== Ursodeoxycholic acid 3-sulfate ==

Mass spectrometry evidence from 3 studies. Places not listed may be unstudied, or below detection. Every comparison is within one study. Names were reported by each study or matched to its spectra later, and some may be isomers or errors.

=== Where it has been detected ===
  feces (Homo sapiens): 1 study
  urine (Homo sapiens): 1 study
  liver (Mus musculus): 1 study